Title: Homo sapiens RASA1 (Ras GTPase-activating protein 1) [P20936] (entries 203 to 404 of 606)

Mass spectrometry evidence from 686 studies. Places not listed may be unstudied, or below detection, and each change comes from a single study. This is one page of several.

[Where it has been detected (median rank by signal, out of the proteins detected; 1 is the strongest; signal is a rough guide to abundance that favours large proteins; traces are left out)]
  ES-2 cells | no. 2200 of 4800 (1 study)
  OCI-AML3 cells | no. 2500 of 6000 (1 study)
  OE33 cells | no. 2200 of 4600 (2 studies, 1900 to 2400)
  MOLM-13 cells | no. 2800 of 7600 (2 studies, 2400 to 3300)
  ARPE-19 cells | no. 2600 of 6600 (2 studies, 2200 to 3100)
  AML cells | no. 2700 of 6600 (1 study)
  embryonic stem cells | no. 2900 of 8100 (4 studies, 2400 to 4200)
  cancer cell lines | no. 2700 of 6900 (2 studies, 1300 to 4100)
  U2OS cells | no. 2800 of 7000 (10 studies, middle half 2400 to 4100)
  HMy2.C1R cells | no. 2900 of 7700 (1 study)
  pancreatic tumor | no. 3000 of 8200 (2 studies, 2700 to 3300)
  H1299 cells | no. 2800 of 7300 (3 studies, 2100 to 3300)
  bladder cancer cell lines | no. 2300 of 4900 (1 study)
  SUM159PT cells | no. 2500 of 5600 (5 studies, 640 to 3600)
  olfactory neuroepithelial cells | no. 1800 of 2900 (1 study)
  EBC-1 cells | no. 2800 of 7100 (1 study)
  N/TERT keratinocytes | no. 2300 of 4700 (1 study)
  H4 cells | no. 2400 of 5100 (1 study)
  JJN-3 cells | no. 3100 of 8400 (1 study)
  patient-derived tumoroids | no. 2800 of 6600 (1 study)
  dentate gyrus | no. 2400 of 4900 (1 study)
  UM-UC-3 cells | no. 2400 of 5200 (1 study)
  LS180 cells | no. 3600 of 11000 (1 study)
  cultured cancer cells | no. 3100 of 8300 (1 study)
  HBEC3-KT cells | no. 2300 of 4600 (1 study)
  blood neutrophils | no. 2300 of 4400 (4 studies, 770 to 3000)
  A549-hACE2 cells | no. 2800 of 6700 (1 study)
  Ewing sarcoma cells | no. 2900 of 7300 (1 study)
  subcutaneous adipose tissue | no. 2200 of 3900 (1 study)
  KM12L4a cells | no. 2600 of 5600 (1 study)
  A549-hACE2 cells (Homo sapiens with Severe acute respiratory syndrome coronavirus 2) | no. 2800 of 6700 (1 study)
  colon organoids | no. 2500 of 5400 (2 studies, 2100 to 3000)
  OKF6/TERT1 cells | no. 2200 of 4100 (1 study)
  T47D cells | no. 2600 of 5700 (4 studies, 1200 to 3900)
  A549-ACE2 cells (Homo sapiens with Severe acute respiratory syndrome coronavirus 2) | no. 2800 of 6300 (1 study)
  NB1 cells | no. 3200 of 8300 (2 studies, 2900 to 3500)
  Tig120 fibroblasts | no. 2000 of 3500 (1 study)
  pancreas | no. 2800 of 6400 (2 studies, 2600 to 2900)
  HFF-1 cells (Homo sapiens with Monkeypox virus) | no. 1900 of 3000 (1 study)
  SK-OV-3 cells | no. 2400 of 4900 (2 studies, 2000 to 2900)
  MM6 cells | no. 2700 of 5900 (1 study)
  chronic lymphocytic leukemia cells | no. 2200 of 3800 (3 studies, 1100 to 2500)
  melanoma | no. 3000 of 7400 (2 studies, 2900 to 3200)
  SIG-M5 cells | no. 2700 of 5800 (1 study)
  brain microvascular endothelial cells | no. 2500 of 5100 (4 studies, 2000 to 3300)
  keratinocytes | no. 2300 of 4100 (4 studies, 2100 to 2500)
  SK-HEP-1 cells | no. 2200 of 3600 (1 study)
  iPSC-derived myoblasts | no. 2700 of 5700 (1 study)
  internal thoracic artery endothelial cells | no. 2000 of 3000 (1 study)
  MEL202 R625G-DEG cells | no. 3200 of 7900 (1 study)
  CA1 region of hippocampus | no. 2600 of 5300 (1 study)
  BT-474 cells | no. 2700 of 5800 (4 studies, 1600 to 4400)
  Caco-2 cells (Homo sapiens with Severe acute respiratory syndrome coronavirus 2) | no. 2800 of 6300 (2 studies, 2500 to 3200)
  NCI-H2030 cells | no. 2700 of 5600 (2 studies, 2500 to 2900)
  A549 cells (Homo sapiens with Severe acute respiratory syndrome coronavirus 2) | no. 2700 of 5500 (2 studies, 1500 to 3800)
  pluripotent stem cell-derived neurons | no. 2300 of 4100 (1 study)
  RPTEC/TERT1 cells | no. 2300 of 4000 (1 study)
  EA.hy926 cells | no. 3200 of 7900 (2 studies, 2700 to 3700)
  SW620 cells | no. 3000 of 6800 (3 studies, 2300 to 4100)
  trophectoderm stem cells | no. 2000 of 3000 (1 study)
  DKFZ-BT66 cells | no. 2800 of 5700 (1 study)
  substantia nigra | no. 2600 of 5000 (2 studies, 2300 to 2900)
  induced pluripotent stem cells | no. 3200 of 7800 (12 studies, middle half 2700 to 3800)
  thyroid gland | no. 2400 of 4100 (2 studies, 2100 to 2600)
  iPSC-derived cardiac cells | no. 3000 of 6800 (1 study)
  macrophages | no. 2200 of 3600 (2 studies, 2100 to 2400)
  stem cell-derived cerebral organoids | no. 2700 of 5600 (1 study)
  A549-ACE2 cells | no. 2900 of 6300 (1 study)
  AC16 cells | no. 3000 of 6500 (2 studies, 2700 to 3200)
  coronary artery endothelial cells | no. 2300 of 3900 (2 studies, 1800 to 2800)
  KCNR cells | no. 3500 of 8700 (1 study)
  Mast97 cells | no. 3500 of 8700 (1 study)
  MAST109 cells | no. 3500 of 8700 (1 study)
  PNT1A cells | no. 2700 of 5300 (1 study)
  synovial membrane | no. 3100 of 7000 (1 study)
  cerebral organoids | no. 3200 of 7200 (4 studies, 1500 to 3700)
  A549 cells (Homo sapiens with Influenza A virus) | no. 3500 of 8600 (3 studies, 3200 to 3600)
  proximal tubular epithelial cells | no. 3000 of 6400 (1 study)
  neural progenitor cells | no. 3200 of 7300 (3 studies, 2800 to 3300)
  trophectoderm-like cells | no. 3500 of 8600 (1 study)
  A431 cells | no. 3400 of 7900 (1 study)
  naive pluripotent stem cells | no. 2500 of 4300 (1 study)
  NCI-H660 cells | no. 3700 of 9500 (1 study)
  SK-MEL-2 cells | no. 3100 of 6600 (1 study)
  embryoid bodies | no. 3200 of 7200 (1 study)
  perirhinal cortex | no. 2700 of 4900 (1 study)
  lung tumor | no. 3200 of 6800 (2 studies, 2900 to 3400)
  entorhinal cortex | no. 2700 of 4800 (1 study)
  SH-SY5Y cells | no. 3300 of 7500 (11 studies, middle half 2700 to 3700)
  cervical squamous cell carcinoma cells | no. 3100 of 6300 (1 study)
  NLF cells | no. 2300 of 3600 (1 study)
  hippocampus | no. 2700 of 5000 (2 studies, 2500 to 3000)
  MCF-7 cells | no. 3200 of 7000 (14 studies, middle half 2100 to 3600)
  HCCLM3 cells | no. 2900 of 5800 (1 study)
  A673 cells | no. 3100 of 6300 (1 study)
  double-positive cells | no. 2900 of 5800 (1 study)
  BT-20 cells | no. 3500 of 8100 (1 study)
  DKFZ-BT40 cells | no. 2900 of 5600 (1 study)
  sperm | no. 3200 of 6800 (2 studies, 2600 to 3800)
  aortic smooth muscle cells | no. 2800 of 5300 (1 study)
  intestinal epithelial cell monolayers | no. 2900 of 5500 (1 study)
  RCC4 cells | no. 3100 of 6300 (1 study)
  K562 cells | no. 3400 of 7700 (8 studies, middle half 2900 to 4400)
  A375 cells | no. 3100 of 6200 (10 studies, middle half 2600 to 3300)
  tumor | no. 3100 of 6200 (1 study)
  bone marrow stromal stem cells | no. 2400 of 3700 (1 study)
  LPS141 cells | no. 3200 of 6600 (1 study)
  T cells | no. 2600 of 4400 (3 studies, 2300 to 2800)
  articular chondrocytes | no. 3400 of 7200 (1 study)
  monocyte-derived mature dendritic cells | no. 2500 of 3800 (1 study)
  JeKo-1 cells | no. 3000 of 5500 (1 study)
  umbilical vein endothelial cells | no. 3100 of 5900 (3 studies, 2600 to 3100)
  epidermis of skin equivalent | no. 2400 of 3700 (1 study)
  monocyte-derived macrophages | no. 3000 of 5800 (4 studies, 2600 to 3500)
  A549 cells (Homo sapiens with Influenza B virus) | no. 2900 of 5300 (1 study)
  Jurkat cells | no. 3400 of 7100 (8 studies, middle half 2800 to 3800)
  HaCaT cells | no. 3700 of 8400 (3 studies, 3500 to 3700)
  brainstem | no. 2600 of 4000 (1 study)
  LNCaP cells | no. 3300 of 6400 (4 studies, 2600 to 4200)
  LX-2 cells | no. 3500 of 7300 (2 studies, 2500 to 4400)
  intestinal organoid monolayers (Homo sapiens with microbial community) | no. 3200 of 6300 (1 study)
  KM12 cells | no. 3000 of 5500 (2 studies, 3000 to 3100)
  neurons | no. 3100 of 5800 (1 study)
  granulosa cells | no. 2900 of 5200 (2 studies, 2900 to 3000)
  GP2d cells | no. 3200 of 6200 (1 study)
  MIA PaCa-2 cells | no. 3200 of 6100 (7 studies, 2300 to 4900)
  hepatic stellate cells | no. 3300 of 6400 (1 study)
  mature monocyte-derived dendritic cells (Homo sapiens with human herpesvirus 1) | no. 2500 of 3800 (1 study)
  enteroids | no. 3300 of 6300 (1 study)
  astrocytes | no. 2900 of 4800 (2 studies, 1900 to 3800)
  brain organoids (Homo sapiens with Oropouche virus) | no. 3000 of 5200 (1 study)
  iPS cells | no. 3500 of 7100 (2 studies, 3000 to 4000)
  HEK293A cells | no. 2700 of 4400 (1 study)
  OVSAHO cells | no. 2900 of 5000 (1 study)
  colon goblet cells | no. 3400 of 6800 (1 study)
  A549 cells | no. 3600 of 7300 (17 studies, middle half 3000 to 3800)
  limbal epithelial stem cells | no. 2700 of 4100 (1 study)
  A2780 cells | no. 3600 of 7300 (3 studies, 3400 to 4400)
  ML-2 cells | no. 3200 of 5800 (1 study)
  bone marrow plasma cells | no. 3000 of 4900 (2 studies, 2200 to 3700)
  lung adenocarcinoma cells | no. 3600 of 7100 (2 studies, 3100 to 4000)
  PANC-1 cells | no. 3800 of 7800 (3 studies, 3400 to 4200)
  prostate cancer cells | no. 4200 of 9600 (1 study)
  parietal cortex | no. 2600 of 3700 (1 study)
  midbrain organoids | no. 3400 of 6300 (1 study)
  hESC-derived organoids | no. 3600 of 7200 (1 study)
  NBL-S cells | no. 2700 of 3900 (1 study)
  JHOC-5 cells | no. 3600 of 6900 (2 studies, 3000 to 4100)
  RS4;11 cells | no. 3300 of 5800 (1 study)
  T-ALL cells | no. 3700 of 7500 (1 study)
  fibroblasts (Homo sapiens with Human betaherpesvirus 5) | no. 3600 of 6900 (1 study)
  HepG2 cells | no. 3900 of 8200 (8 studies, middle half 3200 to 4300)
  monocyte-derived mature dendritic cells (Homo sapiens with Human alphaherpesvirus 2) | no. 2700 of 3900 (1 study)
  K029A cells | no. 3500 of 6600 (1 study)
  hippocampal graft (Homo sapiens with Mus musculus) | no. 3800 of 7600 (1 study)
  Mono-Mac-6 cells | no. 3400 of 6000 (1 study)
  Ramos cells | no. 3200 of 5500 (2 studies, 3100 to 3300)
  Hep3B2.1-7 cells | no. 3500 of 6600 (1 study)
  HCT116 cells | no. 3600 of 7000 (12 studies, middle half 3100 to 4100)
  iPSC-derived midbrain dopaminergic neurons | no. 3600 of 6800 (2 studies, 3000 to 4100)
  COR-L24 cells | no. 4000 of 8500 (1 study)
  pluripotent stem cells | no. 3300 of 5600 (1 study)
  liver sinusoidal endothelial cells | no. 3600 of 6800 (1 study)
  A1847 cells | no. 2900 of 4400 (1 study)
  anterior lens capsule | no. 3200 of 5500 (1 study)
  WM239A cells | no. 3700 of 7200 (1 study)
  colon mucosa | no. 3100 of 4900 (1 study)
  SK-N-SH cells (Homo sapiens with Severe acute respiratory syndrome coronavirus 2) | no. 3000 of 4600 (1 study)
  iPSC-derived cardiomyocyte differentiation culture | no. 2900 of 4400 (1 study)
  pancreatic islets | no. 3400 of 5800 (2 studies, 2600 to 4100)
  OV81.2 cells | no. 3700 of 7200 (1 study)
  HEK293 cells | no. 3900 of 7700 (19 studies, middle half 3200 to 4800)
  A375R cells | no. 3400 of 5600 (1 study)
  breast | no. 3600 of 6600 (2 studies, 3400 to 3900)
  carotid atherosclerotic plaque | no. 3000 of 4400 (1 study)
  jejunal enteroids | no. 3700 of 6700 (1 study)
  TT cells | no. 4100 of 8100 (1 study)
  SKOV3-IP1 cells | no. 3600 of 6300 (1 study)
  SW1463 cells | no. 4200 of 8600 (1 study)
  valve interstitial cells | no. 4000 of 7600 (1 study)
  breast tumor | no. 3700 of 6700 (1 study)
  memory T cells | no. 3400 of 5500 (1 study)
  MD55A3 cells | no. 4000 of 7700 (1 study)
  SD-1 cells | no. 3500 of 5700 (1 study)
  SaOS-2 cells | no. 3800 of 7000 (1 study)
  MEG-01 cells | no. 3900 of 7300 (2 studies, 3200 to 4600)
  neutrophils | no. 3300 of 5000 (1 study)
  telencephalic organoids | no. 3500 of 5900 (1 study)
  tumor pericytes | no. 3400 of 5600 (1 study)
  prostate cancer organoids | no. 3900 of 7100 (1 study)
  mammary xenograft tumor (Homo sapiens with Mus musculus) | no. 4200 of 8100 (1 study)
  THP-1 cells | no. 3600 of 5900 (9 studies, middle half 650 to 4100)
  transplanted colon organoids | no. 3800 of 6700 (1 study)
  CaOV3 cells | no. 3300 of 5000 (1 study)
  CD8+ CAR-T cells | no. 3700 of 6400 (1 study)
  HEK293T cells | no. 4000 of 7300 (15 studies, middle half 3100 to 4400)
  OVCAR-8 cells | no. 3700 of 6300 (2 studies)
  adrenal gland | no. 3900 of 6900 (2 studies, 3500 to 4400)
  H460 cells | no. 3800 of 6500 (1 study)
  mobilized peripheral blood CD34+ cells | no. 4300 of 8300 (1 study)
  left ventricle | no. 3900 of 6700 (2 studies)
  skin | no. 3300 of 4800 (3 studies, 3000 to 3500)